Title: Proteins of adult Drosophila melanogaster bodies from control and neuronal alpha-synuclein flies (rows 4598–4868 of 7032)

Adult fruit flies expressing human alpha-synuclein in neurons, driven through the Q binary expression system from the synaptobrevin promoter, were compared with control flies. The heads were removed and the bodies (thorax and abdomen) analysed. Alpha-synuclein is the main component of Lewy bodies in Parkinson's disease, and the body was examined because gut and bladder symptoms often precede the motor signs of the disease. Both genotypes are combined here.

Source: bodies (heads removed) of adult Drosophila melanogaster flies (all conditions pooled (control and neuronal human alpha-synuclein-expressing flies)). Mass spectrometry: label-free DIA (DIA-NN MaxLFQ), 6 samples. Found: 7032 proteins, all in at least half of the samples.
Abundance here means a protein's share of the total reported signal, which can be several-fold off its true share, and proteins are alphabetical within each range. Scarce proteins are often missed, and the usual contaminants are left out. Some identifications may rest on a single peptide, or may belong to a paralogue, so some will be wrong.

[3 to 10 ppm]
312, isoform A (312) [Q9W0F9]; FI02810p (38B.13) [Q9VIP3]; GH16463p (62D9.a) [Q95R34]; Arylalkylamine N-acetyltransferase-like 5 (AANATL5) [A1ZBI6]; Acyl-CoA binding protein 1, isoform A (Acbp1) [Q9VLS4]; DNA helicase (ADD1) [A1Z8R2]; Adenosine deaminase (Adgf-C) [Q9VFS0]; Adipokinetic hormone receptor, isoform C (AkhR) [Q7KTL9]; Dol-P-Man:Man(7)GlcNAc(2)-PP-Dol alpha-1,6-mannosyltransferase (Alg12) [Q9VH78]; Dolichyl-P-Man:Man5GlcNAc2-PP-dolichol alpha-1,3-mannosyltransferase Alg3 (Alg3) [Q27333]; Alkaline phosphatase (Alp10) [Q9VRM8]; Alkaline phosphatase (Alp9) [Q9VRM9]; Angiotensin-converting enzyme (Ance-3) [Q8SXX2]; Ankyrin repeat domain-containing protein 49 (Ankrd49) [Q9V3Y0]; Mitochondrial inner membrane protease subunit (anon-EST:Posey267) [Q9VXR8]; RE46159p (anon-WO0107627.3) [Q9VZR5]; Uncharacterized protein, isoform A (anon-WO0140519.232) [Q9VRS3]; RH33377p (anon-WO0172774.52) [Q9VTY5]; Protein archease-like (Archease) [Q9VD92].
Acid phosphatase (Argp) [Q8ING6]; Attacin-A (AttA/AttB) [P45884]; Auxilin, isoform A (aux) [Q9VMY8]; Anoctamin (Axs) [O97132]; Barrier-to-autointegration factor (baf) [Q9VLU0]; Uncharacterized protein, isoform G (BcDNA:AT17081) [A8DYM8]; GH01761p (BcDNA:GH01761) [Q961W9]; ATP synthase F1 subunit epsilon (BcDNA:RE33866) [Q0E8X8]; DUF3472 domain-containing protein (BG:DS07851.4) [Q9V3T7]; Brummer, isoform B (bmm) [E1JI03]; LEM domain-containing protein Bocksbeutel (bocks) [Q709R6]; Seminal fluid protein (BP1011) [Q2PDQ6]; Bitesize, isoform I (btsz) [A0A0B4K657]; Carbonic anhydrase 13 (CAH13) [Q8MS78]; Coiled-coil domain-containing protein 58 (Ccdc58) [Q9VW41]; LD23434p (Ccdc6) [Q9VVC8]; Combgap, isoform L (cg) [A8DYD1]; Tr-type G domain-containing protein (CG10162) [Q9VV61]; Trichohyalin (CG12584) [A8JQT2].
IP04672p (CG13513) [Q4V6L7]; GEO10449p1 (CG13514) [Q9W222]; Uncharacterized protein, isoform G (CG14261) [A0A0B4LHR8]; Putative inositol monophosphatase 3 (CG15743) [Q9VYF2]; FI03455p (CG2396) [A1Z7K2]; ADP-ribosylarginine hydrolase CG2909 (CG2909) [Q9W2W5]; Uncharacterized protein, isoform G (CG31554) [A0A0B4KGL2]; Uncharacterized protein, isoform A (CG32316) [Q2MGL7]; Vanin-like protein 3 (CG32750) [P83548]; Uncharacterized protein, isoform E (CG32921-ORFB) [E1JIQ7]; Uncharacterized protein, isoform B (CG33187) [Q8INP3]; Phosphatidate cytidylyltransferase, mitochondrial (CG33331) [Q8INF2]; Peptidase S1 domain-containing protein (CG5240) [B7Z0L3]; FI06485p (CG7090) [Q8IRN0]; Putative fatty acyl-CoA reductase CG8303 (CG8303) [A1ZAI3]; FI19927p1 (CG8907-RB) [H9ZYQ1]; RNA helicase (cg9143) [Q6NQY9]; Chascon, isoform D (chas) [X2JE77]; Insulin receptor substrate 1 (chico) [Q9XTN2].
CHK domain ov1 (CHKov1) [Q107I8]; Clumsy, isoform B (clumsy) [Q0E8N6]; Canoe, isoform E (cno) [Q9VN82]; TAR DNA-binding protein 43 (cocoon) [Q9VUN2]; Conserved oligomeric Golgi complex subunit 1 (Cog1) [Q9VGC3]; Csl4 (Csl4) [Q9VKJ4]; Cleavage stimulation factor 50 kDa subunit (CstF50) [Q9V9V0]; Uncharacterized protein, isoform B (CT15890) [Q9VV09]; MIP03207p (CT39356) [Q9VG88]; Cytochrome P450 4e3 (Cyp4e3) [Q9VL92]; Dgp-1, isoform A (Dgp-1) [Q0E931]; Dynein heavy chain at 16F (Dhc16F) [Q9VWZ3]; RE33762p (Dmel\CG10086) [Q8SYU5]; Uncharacterized protein, isoform A (Dmel\CG10254) [Q9XZ32]; Dynein regulatory complex subunit 2 (Dmel\CG10510) [Q9VP67]; GH01788p (Dmel\CG10589) [Q9VP96]; RH02620p (Dmel\CG10680) [Q9VIQ5]; LD28549p (Dmel\CG10973) [Q95RI2]; Galactose mutarotase (Dmel\CG10996) [Q9VY83].
LD11139p (Dmel\CG11069) [Q8MRJ2]; LP09875p (Dmel\CG12075) [Q9W3B8]; Protein phosphatase (Dmel\CG12091) [Q9W0E2]; LD30439p (Dmel\CG12608) [Q9VXW3]; RE09848p (Dmel\CG13014) [Q9VXF0]; Uncharacterized protein, isoform B (Dmel\CG13026) [Q9VV95]; U3 small nucleolar ribonucleoprotein protein MPP10 (Dmel\CG13097) [Q9VLK1]; RE01590p (Dmel\CG13126) [Q9VL60]; Midasin (Dmel\CG13185) [A8DYB0]; IP11961p (Dmel\CG13794) [Q9VLY4]; Juvenile hormone binding protein 16 (Dmel\CG15497) [Q9VD91]; Procollagen-proline 4-dioxygenase (Dmel\CG15539) [Q0KHY7]; IP09724p (Dmel\CG15877) [Q9W019]; LD46404p (Dmel\CG16753) [Q9VZV8]; LP12691p (Dmel\CG16762) [Q9W012]; Ribokinase (Dmel\CG17010) [Q9VK96]; Histidine protein methyltransferase 1 homolog (Dmel\CG17219) [Q9VQK8]; Peptidyl-prolyl cis-trans isomerase (Dmel\CG17266) [Q4V5H1]; Aminoacyl-tRNA hydrolase (Dmel\CG17327) [Q9VG06].
Dimethylargininase (Dmel\CG1764) [Q9VYF0]; GH03795p (Dmel\CG18178) [Q9VT38]; GEO08968p1 (Dmel\CG1835) [Q9VRB4]; Putative inorganic phosphate cotransporter (Dmel\CG2003) [Q9V9S4]; m7GpppX diphosphatase (Dmel\CG2091) [Q9VNH5]; CG2124 (Dmel\CG2124) [Q9W2T3]; AT02555p (Dmel\CG2336) [Q9VI33]; GH07743p (Dmel\CG3092) [Q9W1T3]; Uncharacterized protein, isoform H (Dmel\CG31689) [M9PBX3]; Guided entry of tail-anchored proteins factor 1 (Dmel\CG32022) [Q8T481]; MIP14002p (Dmel\CG32655) [Q8IR83]; GEO13330p1 (Dmel\CG33995) [Q2MGK7]; tRNA pseudouridine synthase (Dmel\CG34140) [Q0E8K6]; RRM domain-containing protein (Dmel\CG3808) [Q9VVV7]; GH07226p (Dmel\CG3907) [Q6IDE2]; Peptidase S1 domain-containing protein (Dmel\CG4271) [Q9VQA4]; Uncharacterized protein (Dmel\CG42711) [M9MRH9]; Uncharacterized protein (Dmel\CG4286) [Q9W2K0]; Lipid scramblase CLPTM1L (Dmel\CG4332) [Q9VYG3].
IP10137p (Dmel\CG4815) [Q9VAX6]; FI02004p (Dmel\CG5290) [Q9VVM8]; RE49565p (Dmel\CG5500) [Q9VBA6]; BRCA1-associated protein (Dmel\CG5555) [A0A0B4KHR2]; GH01188p (Dmel\CG5886) [Q9VBL3]; GH18077p (Dmel\CG6614) [Q9VKG0]; LD28817p (Dmel\CG6962) [Q9VGH0]; RE41410p (Dmel\CG7264) [Q9VTP5]; Uncharacterized protein (Dmel\CG7453) [Q9VWL3]; Transmembrane protein 192 (Dmel\CG7523) [Q9VEH2]; Methylenetetrahydrofolate reductase (NAD(P)H) (Dmel\CG7560) [Q9VTI0]; Uncharacterized protein, isoform A (Dmel\CG7646) [Q9VW66]; Gamma-tubulin complex component (Dmel\CG7716) [Q9VS91]; GH17657p (Dmel\CG7848) [Q7K3R0]; Putative inorganic phosphate cotransporter (Dmel\CG7881) [Q8MS84]; Uncharacterized protein, isoform A (Dmel\CG9018) [Q9W039]; Trafficking protein particle complex subunit 2-like protein (Dmel\CG9067) [A1Z8I0]; Metallo-beta-lactamase domain-containing protein 1 (Dmel\CG9117) [Q9VMI8]; Coiled-coil domain-containing protein 43 (Dmel\CG9586) [M9PD03].
Fibrinogen C-terminal domain-containing protein (DS00929.7) [Q7KT80]; D-aminoacyl-tRNA deacylase (Dtd) [Q9VGP0]; Endoplasmic reticulum GDP-fucose transporter (Efr) [Q9W429]; EG:65F1.1 protein (EG:65F1.1) [O76896]; eIF-4F 25 kDa subunit (eIF4E3) [Q9VSG1]; Tyrosine-protein kinase Fer (FER) [P18106]; AT16211p (Fpgs2) [Q9VQW0]; Furin-like protease 2 (Fur2) [P30432]; Tubulin gamma-1 chain (gammaTub23C) [P23257]; GTPase activating protein and centrosome-associated, isoform B (GAPcenA) [A8JNN5]; TBC1 domain family member 13 (GAPsec) [Q9VSM8]; GNBP-like 3 (GNBP-like3) [A1ZBU5]; G protein-coupled receptor kinase 2 (Gprk2) [P32866]; Glutaredoxin 1, testis-specific (Grx1t) [Q9W2D1]; Glutathione S transferase D10, isoform A (GstD10) [Q9VGA1]; E3 ubiquitin-protein ligase Godzilla (gzl) [Q9VI20]; FI06908p (HP1b) [Q9W396]; Heterochromatin protein 5, isoform B (HP5) [Q9VYY7]; Happyhour, isoform A (hppy) [A1ZBH7].
Hormone-sensitive lipase, isoform A (Hsl) [Q7JR83]; Hat-trick, isoform D (htk) [Q9VWP5]; Hydra, isoform A (hydra) [Q8IQ35]; Methylosome subunit pICln (icln) [A1ZAW5]; GATOR complex protein Iml1 (Iml1) [Q9W0E3]; Kinase (IP3K2) [Q7KV26]; Glutaminyl-peptide cyclotransferase (isoQC) [Q86PD7]; Chromatin-remodeling complex ATPase chain Iswi (Iswi) [Q24368]; Kank, isoform D (Kank) [A8DYE0]; RING-type E3 ubiquitin transferase (Kpc1) [Q9VFC4]; Protein BUD31 homolog (l(1)10Bb) [O97454]; Folate gamma-glutamyl hydrolase (l(3)72Dr) [Q9VV00]; Lamin-B receptor (LBR) [Q8MLV1]; Coiled-coil domain-containing protein lobo (lobo) [Q4V516]; Lysophosphatidylcholine acyltransferase (LPCAT) [Q0KHU5]; U6 snRNA-associated Sm-like protein LSm3 (LSm3) [Q8IMX8]; Vacuolar-sorting protein SNF8 (lsn) [Q9VD72]; Lysozyme P (LysP) [P29615]; FI09619p (Mad1) [Q7KND8].
GATOR2 complex protein Mio (mio) [Q9VQ89]; Myosin-2 essential light chain (Mlc-c) [P54357]; Adenylyltransferase and sulfurtransferase MOCS3 (Mocs3) [Q9VLJ8]; Modifier of mdg4 (mod(mdg4)) [Q86B87]; Myopic (mop) [Q9VUH6]; LD18447p (mRF1) [Q9VK20]; Male sterile (2) 34Fe (ms(2)34Fe) [Q9VJT4]; AT22380p (mtr) [Q7K037]; Mucin related 82C (Mur82C) [Q9VN36]; Myb-binding protein 1A (Mybbp1A) [Q9W5E4]; Exonuclease mut-7 homolog (Nbr) [Q9VIF1]; GH23891p (Nepl11) [Q9VN01]; GH14155p (Nepl14) [Q9VCU2]; Neurofibromin 1, isoform B (Nf1) [Q9VBJ2]; IP09831p (NimB5) [Q9VJU6]; NPC intracellular cholesterol transporter 1 homolog 1b (Npc1b) [Q9VRC9]; Niemann-Pick type C-2d (Npc2d) [Q9VH32]; Neurotactin (Nrt) [P23654]; Large subunit GTPase 1 homolog (Ns3) [Q9W590].
FI01826p (Nsun6) [Q8IPS4]; Nucleoporin Nup37 (Nup37) [Q9VBU8]; Obelus (obe) [Q9VF56]; Opossum, isoform A (opm) [Q9VXY9]; Trithorax group protein osa (osa) [Q8IN94]; Putative mitogen-activated protein kinase 14C (p38c) [P83100]; RH17958p (p8) [Q9VKC5]; Peptidyl-alpha-hydroxyglycine alpha-amidating lyase 2 (Pal2) [Q9W1L5]; Dual specificity calcium/calmodulin-dependent 3',5'-cyclic nucleotide phosphodiesterase 1 (Pde1c) [B7YZV4]; Protein penguin (peng) [O61345]; Peroxin 6, isoform D (Pex6) [A1Z8D1]; LD37974p (PIG-U) [Q9VLK0]; Tyrosine 3-monooxygenase (ple) [P18459]; FI07206p (PNKP) [Q9VHS0]; DNA-directed RNA polymerase II subunit RPB7 (Polr2G) [Q9VFB5]; DNA-directed RNA polymerases I, II, and III subunit RPABC4 (Polr2K) [Q6IGE3]; DNA-directed RNA polymerases I, II, and III subunit RPABC5 (Polr2L) [Q9VC49]; Lysosomal thioesterase PPT2 homolog (Ppt2) [Q9VKH6]; AT19571p (PPYR1) [Q9VXX1].
LD13733p (Prosap) [A1Z9K8]; Pre-mRNA-splicing factor 38 (Prp38) [Q7JVL3]; Tyrosine-protein phosphatase 99A (Ptp99A) [P35832]; Pseudouridine synthase 1, isoform B (Pus1) [E1JIR1]; Pseudouridylate synthase 7 homolog (Pus7) [Q9VSK9]; Uncharacterized protein (Q9VU21); Glutaminyl-peptide cyclotransferase (QC) [Q9VRQ9]; LD06392p (r2d2) [Q9VLW8]; Ras-related protein Rab-30 (Rab30) [Q9VM50]; Rab3 GTPase-activating protein catalytic subunit (Rab3GAP1) [Q9VQ26]; Nuclear factor NF-kappa-B p110 subunit (Rel) [Q94527]; Rho GTPase-activating protein 92B (RhoGAP92B) [Q9VDS5]; Protein rogdi (rogdi) [Q9VVE2]; CG9273 protein (RPA2) [Q9VIH1]; AT06668p (Rpt4R) [Q9VTQ9]; GH13213p (Rsph3) [Q9VRY7]; FI02094p (rumpel) [Q9W3R0]; Putative epidermal cell surface receptor (sas) [Q04164]; SET domain binding factor, isoform A (Sbf) [Q9VGH9].
Wiskott-Aldrich syndrome protein family member (SCAR) [F2FB81]; DUF2428 domain-containing protein (SD09067p) [Q9VB48]; Septin (Septin4) [Q0KHR7]; Seryl-tRNA synthetase (SerRS-m) [Q9VF85]; Splicing factor 3A subunit 1 (Sf3a1) [Q9VEP9]; Sidestep VIII, isoform B (side-VIII) [A8DYJ6]; Protein Skeletor, isoforms D/E (Skel) [Q9GPJ1]; FI07225p (Ski6) [Q9VK19]; Mothers against decapentaplegic homolog (Smox) [O96660]; GH11294p (SmydA-1) [Q7K561]; LD13361p (Snx27) [Q9W486]; Serine protease inhibitor 28Dc (Spn28Dc) [Q9VLU4]; Serpin 42Dc, isoform A (Spn42Dc) [A1Z6R4]; General transcription factor IIH subunit (Ssl1) [Q9VNP8]; AT25231p (Strip) [Q8IRD5]; Suppressor of fused homolog (Su(fu)) [Q9VG38]; Anoctamin (subdued) [A0A0B4JCY1]; Aminopeptidase (superdeath) [Q7KRW4]; WASH complex subunit 4 (SWIP) [Q9VXH9].
Tyrosine aminotransferase (Tat) [Q9VY42]; LD44506p (Tbc1d22) [Q95RC5]; TBC1 domain family member 23 (TBC1D23) [Q9VPW9]; MIP05841p (Tdc2) [A1Z6N4]; Transcription initiation factor IIA subunit 2 (TfIIA-S) [P52656]; Probable tRNA(His) guanylyltransferase (Thg) [Q9V3N8]; Receptor protein serine/threonine kinase (tkv) [Q9VMT1]; Transportin-3 (Tnpo-SR) [Q9VQG0]; Mitochondrial thiamine pyrophosphate carrier (Tpc1) [Q7K0L7]; Protein-tyrosine sulfotransferase (Tpst) [Q9VYB7]; Pre-rRNA-processing protein TSR1 homolog (Tsr1) [Q9VP47]; LD23303p (tst) [Q9VCH8]; Twenty-four, isoform B (tyf) [Q9W4M7]; Probable U2 small nuclear ribonucleoprotein A' (U2A) [Q9V4Q8]; WD repeat-containing protein 48 homolog (Uaf1) [Q1LZ08]; RNA-binding protein Unr (Unr) [B7Z0E2]; Ubiquitin carboxyl-terminal hydrolase (Usp20-33) [Q7JW61]; Vesicular GABA transporter (VGAT) [A1Z9M6]; Vacuolar protein sorting 33B (Vps33B) [Q9VBR1].
Vacuolar protein sorting-associated protein 8 homolog (Vps8) [Q9VRX2]; Serine/threonine-protein kinase Wnk (Wnk) [M9PGC5]; Serine/arginine-rich splicing factor x16 (x16) [Q9V3V0]; Trypsin zeta (zetaTry) [P42280]; Zinc transporter 63C, isoform F (ZnT63C) [M9PEG6].